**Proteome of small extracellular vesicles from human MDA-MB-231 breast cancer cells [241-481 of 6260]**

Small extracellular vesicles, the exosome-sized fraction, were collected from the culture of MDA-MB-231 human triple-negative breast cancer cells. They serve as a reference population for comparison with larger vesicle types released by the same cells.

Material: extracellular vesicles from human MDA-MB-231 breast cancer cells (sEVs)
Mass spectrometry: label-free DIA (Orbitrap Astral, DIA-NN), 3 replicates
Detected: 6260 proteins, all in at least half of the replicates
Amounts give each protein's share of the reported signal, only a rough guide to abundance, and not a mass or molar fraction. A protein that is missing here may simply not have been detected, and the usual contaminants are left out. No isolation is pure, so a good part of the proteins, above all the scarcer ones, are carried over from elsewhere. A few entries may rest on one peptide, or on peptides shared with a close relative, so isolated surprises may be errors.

Rank	Gene	Share (%)	Annotated in
241	PDCD6	0.057	endoplasmic reticulum and cytoplasmic vesicle
242	HSPB1	0.057	cytoplasm and nucleus
243	RPS18	0.056	cytoplasm
244	MELTF	0.056	cell membrane
245	GSTO1	0.055	cytoplasm and cytosol
246	PRDX6	0.055	cytoplasm and lysosome
247	SRSF3	0.055	nucleus and cytoplasm
248	GPN3	0.054	
249	VPS4A	0.054	late endosome membrane and midbody
250	PRDX1	0.054	cytoplasm and melanosome
251	HNRNPK	0.054	cytoplasm and nucleus
252	EHD4	0.054	early endosome membrane and recycling endosome membrane
253	PFKP	0.053	cytoplasm
254	CCT6A	0.053	cytoplasm
255	SRSF1	0.053	cytoplasm and nucleus
256	CSNK1G3	0.052	cytoplasm
257	VARS1	0.052	
258	EIF3E	0.052	cytoplasm and nucleus
259	RPS4X	0.052	cytoplasm and nucleus
260	NME1	0.052	cytoplasm and nucleus
261	ATP2B1	0.051	cell membrane and basolateral cell membrane
262	PSMD2	0.051	
263	CSE1L	0.051	cytoplasm and nucleus
264	H1-2	0.051	nucleus and chromosome
265	RPL34	0.051	cytoplasm and cytosol
266	BANF1	0.051	nucleus and chromosome
267	PDLIM7	0.051	cytoplasm and cytoskeleton
268	TPI1	0.051	cytoplasm
269	LRP10	0.05	membrane and coated pit
270	ANXA11	0.05	cytoplasm and melanosome
271	PSMD13	0.05	
272	PSMD6	0.05	
273	FEN1	0.05	nucleus and nucleolus
274	SRM	0.05	
275	EEF1D	0.05	nucleus
276	TINAGL1	0.05	secreted
277	CHMP5	0.049	cytoplasm and cytosol
278	ALCAM	0.049	cell membrane and cell projection
279	PSMD14	0.049	
280	SRI	0.049	cytoplasm and sarcoplasmic reticulum membrane
281	NPC1	0.049	late endosome membrane and lysosome
282	CCT7	0.049	cytoplasm
283	QSOX1	0.049	Golgi and secreted
284	TPM4	0.048	cytoplasm and cytoskeleton
285	RPLP0	0.048	nucleus and cytoplasm
286	SLC2A3	0.048	cell membrane and perikaryon
287	TMED9	0.047	endoplasmic reticulum and Golgi
288	EIF3A	0.047	cytoplasm
289	PSMD11	0.047	nucleus and cytoplasm
290	GOLGA7	0.047	Golgi
291	KRT8	0.047	cytoplasm and nucleus
292	APOE	0.047	secreted and extracellular space
293	ACTN4	0.047	nucleus and cytoplasm
294	NAP1L1	0.047	nucleus and melanosome
295	HYOU1	0.047	endoplasmic reticulum
296	EIF3F	0.046	cytoplasm
297	ITM2B	0.046	Golgi and cell membrane
298	SLC52A2	0.046	cell membrane
299	ACTN1	0.046	cytoplasm and cytoskeleton
300	PTGFRN	0.046	endoplasmic reticulum and Golgi
301	BUB3	0.045	nucleus and chromosome
302	RPL7A	0.045	cytoplasm
303	FKBP1A	0.045	cytoplasm and cytosol
304	G6PD	0.045	cytoplasm and cytosol
305	BASP1	0.045	cell membrane and cell projection
306	CCT8	0.045	cytoplasm and cytoskeleton
307	SRSF7	0.045	nucleus and cytoplasm
308	PTX3	0.045	secreted
309	TUBB1	0.044	cytoplasm and cytoskeleton
310	RPS3A	0.044	cytoplasm and nucleus
311	ATP6V0D1	0.044	membrane and lysosome
312	SLC6A6	0.044	cell membrane
313	ARF6	0.044	cytoplasm and cytosol
314	NAA15	0.044	cytoplasm and nucleus
315	LGALS1	0.044	secreted and extracellular space
316	MTHFD1	0.043	cytoplasm
317	EIF3D	0.043	cytoplasm
318	LMAN2	0.043	endoplasmic reticulum and Golgi
319	COL5A1	0.043	secreted and extracellular space
320	SHMT2	0.043	mitochondrion and cytoplasm
321	FTL	0.043	cytoplasmic vesicle and autophagosome
322	IFITM3	0.043	cell membrane and late endosome membrane
323	CCRL2	0.042	cell membrane
324	TMEM109	0.042	nucleus and endoplasmic reticulum
325	AHNAK	0.042	nucleus
326	PCBP1	0.042	nucleus and cytoplasm
327	RP2	0.042	cell membrane and cell projection
328	CPD	0.042	cell membrane
329	RPL12	0.042	cytoplasm
330	RPL15	0.042	cytoplasm
331	PSMC4	0.042	cytoplasm and nucleus
332	EIF2B5	0.041	cytoplasm and cytosol
333	HNRNPD	0.041	nucleus and cytoplasm
334	PCBP2	0.041	nucleus and cytoplasm
335	DEK	0.041	nucleus
336	TUBB3	0.041	cytoplasm and cytoskeleton
337	VPS13A	0.041	mitochondrion and endoplasmic reticulum
338	POTEF	0.041	cytoplasm and cell cortex
339	PSMD3	0.041	
340	DDX39B	0.041	nucleus and cytoplasm
341	PSMC5	0.041	cytoplasm and nucleus
342	RUVBL1	0.041	nucleus and nucleoplasm
343	SLC44A1	0.04	cell membrane and mitochondrion
344	RAB1B	0.04	cytoplasm and membrane
345	VPS37B	0.04	late endosome membrane
346	DDX17	0.04	nucleus and nucleolus
347	RPL22	0.04	cytoplasm
348	ANP32A	0.04	nucleus and cytoplasm
349	JAK1	0.04	endomembrane system
350	STX7	0.04	early endosome membrane
351	GANAB	0.04	endoplasmic reticulum and Golgi
352	PARP1	0.04	chromosome and nucleus
353	MFSD1	0.04	lysosome
354	CCT5	0.04	cytoplasm and cytoskeleton
355	CAP1	0.04	cell membrane
356	PSME3	0.039	nucleus and cytoplasm
357	RPL14	0.039	cytoplasm
358	RAB10	0.039	cytoplasmic vesicle membrane and Golgi
359	LAMTOR1	0.039	lysosome and late endosome membrane
360	MARS1	0.039	cytoplasm and cytosol
361	HNRNPA2B1	0.039	nucleus and nucleoplasm
362	NEDD4L	0.039	cytoplasm and Golgi
363	APRT	0.039	cytoplasm
364	HDAC2	0.039	nucleus and cytoplasm
365	VCP	0.039	cytoplasm and cytosol
366	SLC4A2	0.039	apical cell membrane and basolateral cell membrane
367	COL13A1	0.039	cell membrane and postsynaptic cell membrane
368	SLC20A1	0.039	cell membrane
369	DDX3X	0.039	cell membrane and nucleus
370	NANS	0.038	
371	CLU	0.038	secreted and cytoplasm
372	TSPAN6	0.038	membrane
373	TLN1	0.038	cell projection and ruffle membrane
374	HGSNAT	0.038	lysosome
375	MYO5A	0.038	
376	PAFAH1B1	0.038	cytoplasm and cytoskeleton
377	EMP3	0.038	membrane
378	SLC39A1	0.038	cell membrane and endoplasmic reticulum
379	ITGAV	0.038	cell membrane and cell junction
380	NUMB	0.038	cell membrane and endosome membrane
381	EIF4A3	0.038	nucleus and cytoplasm
382	XPO1	0.038	cytoplasm and nucleus
383	HNRNPC	0.037	nucleus
384	UBE3C	0.037	
385	XRCC6	0.037	nucleus and chromosome
386	STX4	0.037	cell membrane and cell projection
387	LAMB1	0.037	secreted and extracellular space
388	CS	0.037	mitochondrion
389	RPL5	0.037	cytoplasm and nucleus
390	UBR4	0.037	cytoplasm and cytoskeleton
391	NRP1	0.037	secreted and mitochondrion
392	PRMT5	0.037	cytoplasm and nucleus
393	CHMP4B	0.037	cytoplasm and cytosol
394	SAR1A	0.037	endoplasmic reticulum and Golgi
395	SLC35B2	0.036	Golgi
396	EPRS1	0.036	cytoplasm and cytosol
397	STOM	0.036	cell membrane and cytoplasm
398	TTN	0.036	cytoplasm and nucleus
399	MYO1C	0.036	cytoplasm and nucleus
400	TTYH3	0.036	cell membrane
401	YWHAQ	0.036	cytoplasm
402	PSMC6	0.036	cytoplasm and nucleus
403	NACA	0.036	cytoplasm and nucleus
404	GARS1	0.036	cytoplasm and cell projection
405	MYL6	0.036	
406	IQGAP1	0.036	cell membrane and nucleus
407	EIF3B	0.036	cytoplasm and stress granule
408	FARSA	0.036	cytoplasm
409	OLA1	0.036	cytoplasm and nucleus
410	SLC38A1	0.035	cell membrane
411	CASK	0.035	nucleus and cytoplasm
412	RARS1	0.035	cytoplasm and cytosol
413	VPS37C	0.035	late endosome membrane
414	CD46	0.035	cytoplasmic vesicle and secretory vesicle
415	AP2M1	0.035	cell membrane and membrane
416	NECTIN2	0.035	cell membrane
417	FARSB	0.035	cytoplasm
418	PLXNB2	0.035	cell membrane
419	SDC1	0.035	membrane and secreted
420	PRMT1	0.034	nucleus and nucleoplasm
421	SSRP1	0.034	nucleus and nucleolus
422	EIF3K	0.034	nucleus and cytoplasm
423	KNTC1	0.034	cytoplasm and nucleus
424	NMT1	0.034	cytoplasm and cytosol
425	HTRA1	0.034	cell membrane and secreted
426	EEF1B2	0.034	
427	RPL3	0.034	nucleus and nucleolus
428	KIAA1549	0.034	membrane and cell projection
429	ECE1	0.034	cell membrane
430	ITGB5	0.033	cell membrane
431	LAMC1	0.033	secreted and extracellular space
432	STARD3NL	0.033	late endosome membrane
433	NUDCD1	0.033	cytoplasm and nucleus
434	CCAR2	0.033	nucleus and cytoplasm
435	GNA13	0.033	cell membrane and melanosome
436	S100A4	0.033	secreted and nucleus
437	STAM	0.033	cytoplasm and early endosome membrane
438	EIF3H	0.033	cytoplasm
439	CHMP2B	0.033	cytoplasm and cytosol
440	LOXL2	0.033	secreted and extracellular space
441	PPP1CA	0.033	cytoplasm and nucleus
442	RPL7	0.033	cytoplasm
443	PSMD7	0.033	
444	RHEB	0.033	endomembrane system and lysosome
445	DYNC1LI1	0.033	cytoplasm and chromosome
446	RPL13	0.033	cytoplasm
447	SNRPB	0.033	cytoplasm and cytosol
448	LASP1	0.033	cytoplasm and cell cortex
449	PSMA1	0.033	cytoplasm and nucleus
450	RPS25	0.033	cytoplasm
451	TAGLN2	0.032	
452	KPNB1	0.032	cytoplasm and nucleus
453	STIP1	0.032	cytoplasm and nucleus
454	UGCG	0.032	Golgi
455	PYGB	0.032	
456	RAB9A	0.032	cell membrane and endoplasmic reticulum
457	UBE2D3	0.032	cell membrane and endosome membrane
458	SNX17	0.032	cytoplasm and early endosome
459	APLP2	0.032	cell membrane and nucleus
460	C4A	0.032	secreted and synapse
461	PTPRJ	0.032	cell membrane and cell projection
462	CPNE2	0.032	cytoplasm and nucleus
463	RPL18A	0.032	cytoplasm
464	TMEM63A	0.032	lysosome and early endosome membrane
465	DHX15	0.032	nucleus and nucleolus
466	IMPDH2	0.032	cytoplasm and nucleus
467	ACP2	0.031	lysosome
468	FAT4	0.031	membrane
469	PRNP	0.031	cell membrane and Golgi
470	CDK1	0.031	nucleus and cytoplasm
471	FMNL1	0.031	cytoplasm and cell membrane
472	HSPA2	0.031	cytoplasm and cytoskeleton
473	PAK2	0.031	cytoplasm and nucleus
474	ARPC3	0.031	cytoplasm and cytoskeleton
475	KRT19	0.031	
476	RPS23	0.031	cytoplasm and cytosol
477	PRPF19	0.031	nucleus and nucleoplasm
478	SNRNP200	0.031	nucleus
479	SPPL2A	0.031	late endosome membrane and lysosome
480	ATIC	0.031	cytoplasm and cytosol
481	DYSF	0.031	cell membrane and sarcolemma